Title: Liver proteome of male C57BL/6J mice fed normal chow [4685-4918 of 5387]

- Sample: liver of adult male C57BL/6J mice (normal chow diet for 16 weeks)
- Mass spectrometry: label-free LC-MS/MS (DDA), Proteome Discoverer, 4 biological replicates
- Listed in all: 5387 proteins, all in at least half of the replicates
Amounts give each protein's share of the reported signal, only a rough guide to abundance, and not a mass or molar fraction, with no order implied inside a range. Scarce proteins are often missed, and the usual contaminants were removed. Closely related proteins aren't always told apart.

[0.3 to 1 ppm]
gene,protein_id
A0A097PUD0,A0A097PUD0
Aagab,Q8R2R3
Aasdhppt,Q9CQF6
Adar,Q99MU3
Adat1,Q9JHI2
Adid,A0A3B0J1H7
Ahr,Q8R4S5
Akap8l,Q9R0L7
Akt1,P31750
Als2cl,A0A0R4J1X4
Amy1,P00687
Ankib1,B2RX15
Ankrd44,E9QNQ2
Ap5s1,A2ANC6
Apobr,Q8VBT6
Aqr,Q8CFQ3
Arhgap42,A0A1L1SSL0
Arhgef5,E9Q7D5
Ark2n,Q0VAW6
Arpp19,P56212
Arrb2,J3JS97
Ascc1,Q9D8Z1
Bcl10,B7ZWE5
Bcl7b,Q921K9
Bco1,Q05AC0
Bloc1s4,Q8VED2
Brd2,Q7JJ13
Cacna2d1,Q14BH8
Cacul1,Q8R0X2
Calcrl,A2AR99
Carmil1,Q6EDY6
Cbr3,Q8K354
Ccdc127,Q3TC33
Ccdc186,Q8C9S4
Ccndbp1,A0A0R4J177
Cdh13,Q8VDK4
Cfap36,Q8C6E0
Cfap418,B1AV75
Cggbp1,Q8BHG9
Chlsn,Q9CXL3
Clip2,Q9Z0H8
Col6a2,Q02788
Cops7b,Q3TDL0
Crppa,Q5RJG7
Crybg3,A0A338P6N4
Csf1r,Q0P635
Cstf2t,Q8C7E9
Ctps1,P70698
Cttnbp2nl,Q99LJ0
Dcaf5,Q80T85
Dennd4a,E9Q8V6
Dhx32,Q8BZS9
Dhx57,Q6P5D3
Dnlz,Q9D113
Dolk,Q8R2Y3
Dsc2,P55292
Dst,S4R1P5
Dus2,Q9D7B1
Eef1akmt4-Ece2,P0DPD9
Ehmt1,Q5DW34
Eif2ak3,E9QQ30
Elmod2,Q8BGF6
Eml1,Q05BC3
Epb41l1,E9PV14
Epdr1,Q99M71
Erc2,Q3UHT7
Ercc2,O08811
Fabp7,E9Q0H6
Fam169b,A0A1B0GRP6
Fam20a,Q8CID3
Fam50a,Q9WV03
Fam91a1,B6YY24
Fmnl1,A0A1W2P6X3
Fmnl2,A2APV2
Fpgs,P48760
Frrs1,A0A0G2JFP4
Fryl,F8VQ05
Gabpa,Q00422
Galnt4,O08832
Git2,Q9JLQ2
Gla,Q3TLY5
Gm12250,Q0GUM3
Gm5478,A0A2R8VHP3
Gna12,P27600
Gnl3,Q3TK27
Gpaa1,Q9WTK3
Gtpbp4,Q99ME9
Gtpbp6,A0A0R4J0Z0
Gucy1a1,Q9ERL9
H2ax,P27661
Hat1,A2ATU9
Hdac10,Q6P3E7
Hgfac,Q3TDU8
Hk2,O08528
Hmgcr,Q01237
Hmgn1,P18608
Ifi211,P0DOV1
Ighv5-16,A0A0B4J1P4
Igkv12-44,A0A140T8M2
Ipo8,Q7TMY7
Isy1,Q69ZQ2
Jmy,A0A0R4J0V4
Kif3a,B1AQZ2
Kifap3,P70188
Lipt1,Q8C894
Lman2l,D3Z4P2
Lsm14a,Q8K2F8
Map3k4,O08648
Map3k7,Q923A8
Mapk6,Q61532
Mark2,Q571J8
Mcc,E9PWI3
Mcl1,P97287
Mcm2,Q3UJN1
Mfap1b,C0HKD9
Mindy2,Q6PDI6
Mre11a,Q3URU4
Mroh1,E0CZ22
Mrpl20,Q9CQL4
Mrpl41,Q9CQN7
Mrps16,Q9CPX7
Msh2,Q3TZI5
Msrb2,Q78J03
Mta3,Q3UII8
Naa30,E9QMB7
Nde1,Q9CZA6
Ndfip1,Q8R0W6
Ngdn,Q9DB96
Ninj1,Q3TXT8
Nle1,Q3TC83
Nol3,Q8C550
Nop14,Q8R3N1
Ntmt1,Q8R2U4
Oas1a,P11928
OTTMUSWSBG00059297,A0A1G5SJC0
Otud7b,B2RUR8
P4ha1,Q3UF16
Pald1,A0A0R4J007
Pde4dip,B2RUJ9
Pfkp,Q8C605
Pkd2,O35245
Pnn,Q3TUQ5
Polr2h,Q923G2
Pomp,Q9CQT5
Ppp1r12b,Q8BG95
Ppp1r16a,Q923M0
Prepl,Q8C167
Prkca,Q4VA93
Prrc2b,F8WHT3
Psat1,Q3ULZ3
Ptgfrn,Q9WV91
Ptprb,A0A1W2P7W3
Pus7,Q91VU7
Pycr2,Q3TJ21
R3hcc1,E9PUE1
Rab30,Q923S9
Rbm15,Q0VBL3
Rhpn2,Q497Z4
Rnf10,Q3U0W6
Rpa2,Q62193
Rsf1,E9PWW9
S100a10,Q3TC45
Sap18b,E9Q317
Scaf8,Q6DID3
Sdc2,P43407
Secisbp2,Q3U1C4
Serpina7,Q3UEL9
Sfxn3,Q91V61
Sh2b1,Q91ZM2
Sh3kbp1,Q8R550
Sirpa,P97797
Slc27a1,Q60714
Slc35g1,Q8BY79
Slc44a2,A0A1L1SVG6
Smad4,P97471
Smim7,Q5RKS2
Smndc1,Q8BGT7
Smurf2,A2A5Z6
Snrk,B9EK90
Srsf9,Q3TXM9
Stat6,P52633
Stk38l,Q7TSE6
Sult2a5,K7N6K9
Syf2,Q9D198
Syne1,A0A1L1STC6
Tarbp2,P97473
Tbc1d5,A0A286YDB3
Tbl1xr1,Q8BHJ5
Tcof1,H3BL37
Tgfb1i1,Q62219
Thoc1,Q8R3N6
TIAM2,A0A2X0SSQ6
Timm9,Q9WV98
Tjap1,Q9DCD5
Tmem102,Q3UPR7
Tmem168,Q91VX9
Tmem254,P0DN89
Tmem259,Q8CIV2
Tpcn1,Q9EQJ0
Tprg1l,Q9DBS2
Tra2a,E9QP00
Trafd1,Q3UDK1
Trim3,Q9R1R2
Trim65,Q8BFW4
Trmt1l,A0A0R4J0U8
Tssc4,Q9JHE7
Tut4,A2A8R7
Txnrd3,Q99MD6
Uck1,A2AN37
Uckl1,Q91YL3
Usp12,Q9D9M2
Usp33,Q8R5K2
Vipas39,Q8BGQ1
Virma,E9PZY8
Vnn3,Q2T9H5
Vps13b,Q80TY5
Vrk3,Q3TAR6
Wdfy3,G3UYW1
Wdr37,Q3UK24
Wdr45b,Q9CR39
Wtap,E0CYH0
Wwox,Q91WL8
Xpc,P51612
Yif1a,Q91XB7
Ythdf1,A2AWN8
Zbp1,A2APF7
Zcchc17,Q9ESX4
Zer1,Q80ZJ6
Zftraf1,P0DW87
Zfyve16,Q80U44
Zfyve26,Q5DU37
Zhx2,Q3TZR8
Znf219,Q6IQX8
Zyg11b,Q3UFS0